Os05g0592100 ATP-dependent Clp protease proteolytic subunit, Oryza sativa

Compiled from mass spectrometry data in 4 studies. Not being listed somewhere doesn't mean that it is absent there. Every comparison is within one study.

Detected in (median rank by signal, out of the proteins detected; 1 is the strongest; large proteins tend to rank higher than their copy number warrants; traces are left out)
- shoot [#2200 of 4300 (1 study)]
- shoot (Oryza sativa with Rhizoctonia solani) [#2500 of 4300 (1 study)]
- leaf [#3600 of 7500 (3 studies, 2200 to 4400)]